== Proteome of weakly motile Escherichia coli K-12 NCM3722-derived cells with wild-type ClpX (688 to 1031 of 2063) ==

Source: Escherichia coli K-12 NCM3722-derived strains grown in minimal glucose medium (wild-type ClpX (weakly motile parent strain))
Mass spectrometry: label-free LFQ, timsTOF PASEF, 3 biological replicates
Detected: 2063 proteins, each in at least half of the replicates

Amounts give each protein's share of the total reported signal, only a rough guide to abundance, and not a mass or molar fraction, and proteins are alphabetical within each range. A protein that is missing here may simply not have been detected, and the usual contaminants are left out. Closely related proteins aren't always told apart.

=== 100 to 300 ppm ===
gene,protein_name
AA953_RS00040(aroE),shikimate dehydrogenase (NADP+)
AA953_RS00045(tsaC),Putative uncharacterized protein
AA953_RS00080(trkA),trk system potassium uptake protein trkA
AA953_RS00485(cysG),siroheme synthase
AA953_RS00735(malT),transcriptional regulator MalT
AA953_RS00780(glgP),glycogen/starch/alpha-glucan phosphorylase
AA953_RS00790(glgC),glucose-1-phosphate adenylyltransferase
AA953_RS00945(livJ),branched chain amino acid ABC transporter substrate-binding protein
AA953_RS00960(ftsE),cell division ATP-binding protein FtsE
AA953_RS01120(pitA),phosphate transporter PitA
AA953_RS01240(mdtE),multidrug resistance protein MdtE
AA953_RS01395(dppD),peptide ABC transporter ATP-binding protein
AA953_RS01675(selA),L-selenocysteinyl-tRNA(Sec) synthase
AA953_RS01725(mtlD),mannitol-1-phosphate 5-dehydrogenase
AA953_RS01740(yibL),hypothetical protein
AA953_RS01765(cysE),serine acetyltransferase
AA953_RS01770(gpsA),glycerol-3-phosphate dehydrogenase (NAD(P)(+))
AA953_RS01890(waaQ),LPS core heptosyltransferase RfaQ
AA953_RS01900(coaD),phosphopantetheine adenylyltransferase
AA953_RS01925(dfp),bifunctional phosphopantothenoylcysteine decarboxylase/phosphopantothenate synthase
AA953_RS01970(gmk),guanylate kinase
AA953_RS01980(spoT),"bifunctional (p)ppGpp synthetase II/ guanosine-3,5-bis pyrophosphate 3-pyrophosphohydrolase"
AA953_RS01985(trmH),tRNA (guanosine(18)-2-O)-methyltransferase
AA953_RS02095(ilvN),acetolactate synthase isozyme 1 small subunit
AA953_RS02300(trmE),tRNA modification GTPase
AA953_RS02470(gidB),16S rRNA methyltransferase GidB
AA953_RS02660(gpp),"guanosine-5-triphosphate,3-diphosphate pyrophosphatase (Guanosine pentaphosphate phosphohydrolase) (pppGpp-5-phosphohydrolase)"
AA953_RS02700(wecB),UDP-N-acetyl glucosamine 2-epimerase
AA953_RS02785(hemY),
AA953_RS02800(hemC),porphobilinogen deaminase
AA953_RS02820(dapF),diaminopimelate epimerase
AA953_RS02830(xerC),tyrosine recombinase XerC
AA953_RS02835(yigB),flavin mononucleotide phosphatase
AA953_RS02875(yigI),4HBT thioesterase family protein
AA953_RS02950(ubiB),ubiquinone biosynthesis protein UbiB
AA953_RS02980(ubiD),3-octaprenyl-4-hydroxybenzoate decarboxylase
AA953_RS03095(yihI),GTPase activator
AA953_RS03110(glnG),nitrogen regulation protein
AA953_RS03245(fdoH),formate dehydrogenase
AA953_RS03375(sbp),sulfate transporter subunit
AA953_RS03450(hslV),ATP-dependent protease subunit HslV
AA953_RS03480(metJ),met repressor
AA953_RS03585(argE),acetylornithine deacetylase
AA953_RS03600(argH),argininosuccinate lyase
AA953_RS03670(coaA),pantothenate kinase
AA953_RS03890(aceA),isocitrate lyase
AA953_RS04080(dusA),tRNA-dihydrouridine synthase A
AA953_RS04095(dnaB),replicative DNA helicase
AA953_RS04480(dcuR),transcriptional regulator
AA953_RS04520(cadA),lysine decarboxylase inducible
AA953_RS04640(frdB),fumarate reductase iron-sulfur subunit
AA953_RS04650(epmA),elongation factor P--(R)-beta-lysine ligase
AA953_RS04675(psd),phosphatidylserine decarboxylase
AA953_RS04685(orn),oligoribonuclease
AA953_RS05085(mgtA),magnesium-translocating P-type ATPase
AA953_RS05130(tabA),DUF386 domain-containing protein
AA953_RS05140(argI),ornithine carbamoyltransferase chain I
AA953_RS05145(rraB),"RNase E inhibitor protein, partial"
AA953_RS05185(lptG),LPS export ABC transporter permease LptG
AA953_RS05535(uxuA),mannonate dehydratase
AA953_RS05740(opgB),phosphoglycerol transferase I
AA953_RS05870(deoA),"Chain A, Structural And Theoretical Studies Suggest Domain Movement Produces An Active Conformation Of Thymidine Phosphorylase"
AA953_RS05900(serB),phosphoserine phosphatase
AA953_RS05940(ytjC),phosphoglycerate mutase GpmB
AA953_RS05945(rob),right origin-binding protein
AA953_RS05995(thrB),homoserine kinase
AA953_RS06085(rpsT),30S ribosomal protein S20
AA953_RS06095(ribF),bifunctional riboflavin kinase/FMN adenylyltransferase
AA953_RS06225(folA),dihydrofolate reductase
AA953_RS06240(ksgA),ribosomal RNA small subunit methyltransferase A
AA953_RS06385(cra),catabolite repressor/activator
AA953_RS06435(murG),UDP-N-acetylglucosamine--N-acetylmuramyl-(pentapeptide) pyrophosphoryl-undecaprenol N-acetylglucosamine transferase
AA953_RS06495(zapD),cell division protein ZapD
AA953_RS06640(panD),aspartate 1-decarboxylase
AA953_RS06770(erpA),iron-sulfur cluster insertion protein ErpA
AA953_RS06805(yaeH),UPF0325 family protein
AA953_RS06820(glnD),bifunctional uridylyltransferase/uridylyl-removing protein
AA953_RS06970(rcsF),membrane protein
AA953_RS07050(gloB),hydroxyacylglutathione hydrolase
AA953_RS07195(frsA),esterase
AA953_RS07540(betB),betaine-aldehyde dehydrogenase
AA953_RS07930(aroL),shikimate kinase
AA953_RS08015(queA),S-adenosylmethionine:tRNA ribosyltransferase-isomerase
AA953_RS08060(nrdR),NrdR family transcriptional regulator
AA953_RS08075(nusB),putative uncharacterized protein
AA953_RS08165(yajG),Hypothetical protein c0545
AA953_RS08260(tesB),acyl-CoA thioesterase II
AA953_RS08360(recR),recombination protein RecR
AA953_RS08405(ybaK),aminoacyl-tRNA deacylase
AA953_RS08630(ybcJ),ribosome-associated protein
AA953_RS08900(ybdG),miniconductance mechanosensitive channel
AA953_RS08995(entC),isochorismate synthase EntC
AA953_RS09005(entB),enterobactin synthase component B
AA953_RS09085(rnk),nucleoside diphosphate kinase regulator
AA953_RS09215(rlmH),ribosomal RNA large subunit methyltransferase H
AA953_RS09320(ybeX),magnesium/cobalt efflux protein CorC
AA953_RS09390(nagC),N-acetylglucosamine repressor
AA953_RS09400(nagB),glucosamine-6-phosphate deaminase
AA953_RS09835(galK),galactokinase
AA953_RS09855(modE),molybdenum-dependent transcriptional regulator
AA953_RS10025(AA953_RS10025),repressor
AA953_RS10265(bioA),adenosylmethionine--8-amino-7-oxononanoate aminotransferase BioA
AA953_RS10290(uvrB),excinuclease ABC subunit B
AA953_RS10310(moaB),molybdenum cofactor biosynthesis protein
AA953_RS10315(moaC),cyclic pyranopterin monophosphate synthase accessory protein
AA953_RS10595(gstB),glutathione S-transferase
AA953_RS10880(lolA),outer membrane lipoprotein carrier protein LolA
AA953_RS10885(rarA),replication-associated recombination protein A
AA953_RS10935(pflA),pyruvate formate-lyase 1-activating enzyme
AA953_RS11035(mukF),condensin subunit F
AA953_RS11200(fabA),beta-hydroxydecanoyl-ACP dehydratase
AA953_RS11275(rlmI),ribosomal RNA large subunit methyltransferase I
AA953_RS11555(efeO),hypothetical protein
AA953_RS11635(ycdX),phosphatase
AA953_RS11755(yceA),sulfurtransferase
AA953_RS11795(yceB),lipoprotein
AA953_RS11815(yceH),UPF0502 family protein
AA953_RS11910(rluC),23S rRNA pseudouridylate synthase
AA953_RS11915(yceF),m(7)GTP pyrophosphatase
AA953_RS11920(yceD),hypothetical protein
AA953_RS11980(ycfH),
AA953_RS12015(nagZ),beta-hexosaminidase
AA953_RS12145(hflD),lysogenization regulator
AA953_RS12370(minC),septum formation inhibitor
AA953_RS12390(ycgL),Protein YcgL
AA953_RS12430(fadR),fatty acid metabolism regulator protein
AA953_RS12520(pth),peptidyl-tRNA hydrolase
AA953_RS12555(prfA),peptide chain release factor 1
AA953_RS12610(ychN),Protein YchN
AA953_RS12750(oppF),oligopeptide transport ATP-binding protein OppF
AA953_RS12775(yciI),
AA953_RS12925(ribA),GTP cyclohydrolase II
AA953_RS13230(uspE),universal stress protein E
AA953_RS13300(ttcA),tRNA 2-thiocytidine biosynthesis protein TtcA
AA953_RS14075(pqqL),zinc protease
AA953_RS14725(hdhA),7-alpha-hydroxysteroid dehydrogenase
AA953_RS14745(add),adenosine deaminase
AA953_RS14780(rsxC),electron transporter RnfC
AA953_RS14830(pdxH),pyridoxine/pyridoxamine 5-phosphate oxidase
AA953_RS14950(cfa),cyclopropane-fatty-acyl-phospholipid synthase
AA953_RS15110(aroD),3-dehydroquinase
AA953_RS15170(ppsR),transcriptional regulator
AA953_RS15215(ihfA),integration host factor subunit alpha
AA953_RS15505(ansA),L-asparaginase 1
AA953_RS15585(yeaG),"serine/threonine protein kinase, partial"
AA953_RS15725(yoaB),RutC family protein YoaB
AA953_RS15780(manZ),PTS mannose transporter subunit IID
AA953_RS16035(yebC),transcriptional regulator
AA953_RS16065(cmoA),tRNA (cmo5U34)-methyltransferase
AA953_RS16070(cmoB),tRNA (mo5U34)-methyltransferase
AA953_RS16155(cheA),fused chemotactic sensory histidine kinase
AA953_RS16260(yecA),UPF0149 family protein
AA953_RS16320(dcyD),aminocyclopropane-1-carboxylate deaminase/D-cysteine desulfhydrase family protein
AA953_RS16630(yeeN),transcriptional regulator
AA953_RS16845(hisH),imidazole glycerol phosphate synthase subunit HisH
AA953_RS16850(hisA),1-(5-phosphoribosyl)-5-((5-phosphoribosylamino)methylideneamino)imidazole-4-carboxamide isomerase
AA953_RS16980(dcd),deoxycytidine triphosphate deaminase
AA953_RS17125(fbaB),fructose-bisphosphate aldolase
AA953_RS17175(rcnB),nickel/cobalt homeostasis protein RcnB
AA953_RS17400(mglB),galactose ABC transporter substrate-binding protein
AA953_RS17455(nfo),endonuclease IV with intrinsic 3-5 exonuclease activity
AA953_RS17505(fruB),bifunctional PTS fructose transporter subunit IIA/HPr protein
AA953_RS17580(rsuA),16S rRNA pseudouridine(516) synthase
AA953_RS17715(eco),ecotin
AA953_RS17765(rcsB),DNA-binding response regulator
AA953_RS18145(alaA),glutamate--pyruvate aminotransferase AlaA
AA953_RS18195(yfcD),NUDIX hydrolase
AA953_RS18200(yfcE),phosphodiesterase
AA953_RS18215(folX),"D-erythro-7,8-dihydroneopterin triphosphate epimerase"
AA953_RS18325(yfcL),uncharacterized protein b2325
AA953_RS18410(yfcZ),UPF0381 family protein
AA953_RS18530(dsdA),D-serine dehydratase
AA953_RS18650(glk),glucokinase
AA953_RS18925(eutB),ethanolamine ammonia-lyase heavy chain
AA953_RS19045(tktB),transketolase
AA953_RS19130(gcvR),"glycine cleavage system transcriptional repressor, partial"
AA953_RS19205(bepA),hypothetical protein
AA953_RS19240(ppk),polyphosphate kinase
AA953_RS19360(iscX),FeS assembly protein IscX
AA953_RS19365(fdx),(2Fe-2S) ferredoxin
AA953_RS19375(hscB),co-chaperone protein HscB
AA953_RS19395(iscR),Fe-S cluster assembly transcriptional regulator IscR
AA953_RS19520(glrK),two-component sensor histidine kinase
AA953_RS19665(ung),uracil-DNA glycosylase
AA953_RS19765(pheA),chorismate mutase
AA953_RS19810(rimM),ribosome maturation factor RimM
AA953_RS20075(ygaU),peptidoglycan-binding protein LysM
AA953_RS20485(truD),tRNA pseudouridine synthase TruD
AA953_RS20490(ispF),"2-C-methyl-D-erythritol 2,4-cyclodiphosphate synthase"
AA953_RS20495(ispD),2-C-methyl-D-erythritol 4-phosphate cytidylyltransferase
AA953_RS20510(cysC),adenylyl-sulfate kinase
AA953_RS20585(queD),"6-carboxy-5,6,7,8-tetrahydropterin synthase"
AA953_RS20640(queE),7-cyano-7-deazaguanosine (preQ0) biosynthesis protein QueE
AA953_RS20735(queF),NADPH-dependent 7-cyano-7-deazaguanine reductase
AA953_RS20795(rlmM),ribosomal RNA large subunit methyltransferase M
AA953_RS20830(mltA),murein transglycosylase A
AA953_RS20850(amiC),N-acetylmuramoyl-L-alanine amidase
AA953_RS20945(tas),protein tas
AA953_RS20965(lysA),diaminopimelate decarboxylase
AA953_RS21245(dsbC),thiol:disulfide interchange protein DsbC
AA953_RS21255(fldB),flavodoxin-2
AA953_RS21325(ygfB),ORF194 protein
AA953_RS21355(argP),chromosome initiation inhibitor
AA953_RS21385(yggE),oxidative stress defense protein
AA953_RS21395(mscS),"Chain A, The Open Structure Of Mscs"
AA953_RS21410(epd),D-erythrose-4-phosphate dehydrogenase
AA953_RS21500(rsmE),ribosomal RNA small subunit methyltransferase E
AA953_RS21510(yqgE),uncharacterized protein b2948
AA953_RS21640(sslE),and surface-associated lipoprotein mucinase
AA953_RS21845(exbB),biopolymer transporter ExbB
AA953_RS21955(mdaB),modulator of drug activity B
AA953_RS22095(glnE),glutamine-synthetase adenylyltransferase
AA953_RS22115(cca),tRNA nucleotidyl transferase
AA953_RS22155(tsaD),N(6)-L-threonylcarbamoyladenine synthase TsaD
AA953_RS22260(rlmG),ribosomal RNA large subunit methyltransferase G
AA953_RS22655(truB),tRNA pseudouridine synthase B
AA953_RS22660(rbfA),ribosome-binding factor A
AA953_RS22720(rrmJ),ribosomal RNA large subunit methyltransferase E
AA953_RS22725(yhbY),RNA-binding protein
AA953_RS22790(mlaD),outer membrane lipid asymmetry maintenance protein MlaD
AA953_RS22800(mlaF),ABC transporter ATP-binding protein
AA953_RS22815(kdsC),3-deoxy-D-manno-octulosonate 8-phosphate phosphatase KdsC
AA953_RS22845(ptsN),nitrogen regulatory protein
AA953_RS23040(tldD),protease TldD
AA953_RS23125(prmA),ribosomal protein L11 methyltransferase
AA953_RS23445(AA953_RS23445),
AA953_RS23515(ccdB),toxin CcdB
acuI,Probable acrylyl-CoA reductase AcuI
agp,Glucose-1-phosphatase
alaC,Glutamate-pyruvate aminotransferase AlaC
amiB,N-acetylmuramoyl-L-alanine amidase AmiB
aroF,"Phospho-2-dehydro-3-deoxyheptonate aldolase, Tyr-sensitive"
artJ,ABC transporter arginine-binding protein 1
btuE,Thioredoxin/glutathione peroxidase BtuE
cobB,NAD-dependent protein deacylase
copA,Copper-exporting P-type ATPase
cstA,Peptide transporter CstA
cyaA,Adenylate cyclase
dacB,D-alanyl-D-alanine carboxypeptidase DacB
ddlB,D-alanine--D-alanine ligase B
degQ,Periplasmic pH-dependent serine endoprotease DegQ
dhaK,"PEP-dependent dihydroxyacetone kinase, dihydroxyacetone-binding subunit DhaK"
dnaE,DNA polymerase III subunit alpha
dppF,Dipeptide transport ATP-binding protein DppF
dsbG,Thiol:disulfide interchange protein DsbG
emrA,Multidrug export protein EmrA
eptC,Phosphoethanolamine transferase EptC
fadL,Long-chain fatty acid transport protein
fepA,Ferrienterobactin receptor
fiu,Catecholate siderophore receptor Fiu
frdA,Fumarate reductase flavoprotein subunit
ftsK,DNA translocase FtsK
ftsP,Cell division protein FtsP
gabD,Succinate-semialdehyde dehydrogenase [NADP(+)] GabD
gabT,4-aminobutyrate aminotransferase GabT
gcd,Quinoprotein glucose dehydrogenase
glcB,Malate synthase G
gloC,Hydroxyacylglutathione hydrolase GloC
gnsB,Protein GnsB
gph,Phosphoglycolate phosphatase
gsiB,Glutathione-binding protein GsiB
helD,DNA helicase IV
hemN,Oxygen-independent coproporphyrinogen III oxidase
hsdS,Type I restriction enzyme EcoKI specificity subunit
hxpA,Hexitol phosphatase A
livK,Leucine-specific-binding protein
lolD,Lipoprotein-releasing system ATP-binding protein LolD
lpoA,Penicillin-binding protein activator LpoA
ltaE,Low specificity L-threonine aldolase
lysC,Lysine-sensitive aspartokinase 3
macA,Macrolide export protein MacA
malP,Maltodextrin phosphorylase
modA,Molybdate-binding protein ModA
mppA,Periplasmic murein peptide-binding protein MppA
mrcA,Penicillin-binding protein 1A
mrcB,Penicillin-binding protein 1B
mreC,Cell shape-determining protein MreC
murB,UDP-N-acetylenolpyruvoylglucosamine reductase
murD,UDP-N-acetylmuramoylalanine--D-glutamate ligase
nadB,L-aspartate oxidase
nadC,Nicotinate-nucleotide pyrophosphorylase [carboxylating]
nagE,PTS system N-acetylglucosamine-specific EIICBA component
narP,Nitrate/nitrite response regulator protein NarP
nemA,N-ethylmaleimide reductase
nlpA,Lipoprotein 28
nudE,ADP compounds hydrolase NudE
pdeN,Probable cyclic di-GMP phosphodiesterase PdeN
pfkB,ATP-dependent 6-phosphofructokinase isozyme 2
prmB,Ribosomal protein uL3 glutamine methyltransferase
ptsP,Phosphoenolpyruvate-dependent phosphotransferase system
qorA,Quinone oxidoreductase 1
radA,DNA repair protein RadA
rcsD,Phosphotransferase RcsD
rdgB,dITP/XTP pyrophosphatase
recB,RecBCD enzyme subunit RecB
rep,ATP-dependent DNA helicase Rep
rlhA,23S rRNA 5-hydroxycytidine C2501 synthase
rlmJ,Ribosomal RNA large subunit methyltransferase J
rluB,Ribosomal large subunit pseudouridine synthase B
rluF,Dual-specificity RNA pseudouridine synthase RluF
rnt,Ribonuclease T
roxA,Ribosomal protein uL16 3-hydroxylase
rpoN,RNA polymerase sigma-54 factor
sdaA,L-serine dehydratase 1
slt,Soluble lytic murein transglycosylase
sppA,Protease 4
sseA,3-mercaptopyruvate sulfurtransferase
sufC,Probable ATP-dependent transporter SufC
tar,Methyl-accepting chemotaxis protein II
tdk,Thymidine kinase
thiQ,Thiamine import ATP-binding protein ThiQ
tilS,tRNA(Ile)-lysidine synthase
traI,Multifunctional conjugation protein TraI
tyrR,HTH-type transcriptional regulatory protein TyrR
usg,USG-1 protein
ushA,Protein UshA
uvrD,DNA helicase II
uxuB,D-mannonate oxidoreductase
yafC,Uncharacterized HTH-type transcriptional regulator YafC
yahK,Aldehyde reductase YahK
ybaY,Uncharacterized lipoprotein YbaY
ybfF,Esterase YbfF
ybhA,Pyridoxal phosphate phosphatase YbhA
ybhC,Putative acyl-CoA thioester hydrolase YbhC
ycbX,Uncharacterized protein YcbX
ycbZ,Putative Lon protease homolog
yciT,Uncharacterized HTH-type transcriptional regulator YciT
ydcI,Uncharacterized HTH-type transcriptional regulator YdcI
ydhJ,Uncharacterized protein YdhJ
ydhQ,Protein YdhQ
yedD,Uncharacterized lipoprotein YedD
yegD,Uncharacterized chaperone protein YegD
yfdI,Uncharacterized protein YfdI
yffB,Protein YffB
yfhM,Alpha-2-macroglobulin
ygiF,Inorganic triphosphatase
yiaJ,DNA-binding transcriptional repressor YiaJ
yieP,Uncharacterized HTH-type transcriptional regulator YieP
yigL,Pyridoxal phosphate phosphatase YigL
yjaG,Uncharacterized protein YjaG
yqaB,Fructose-1-phosphate phosphatase YqaB
yqhD,NADPH-dependent aldehyde reductase YqhD
zntA,Zinc/cadmium/lead-transporting P-type ATPase
znuA,High-affinity zinc uptake system protein ZnuA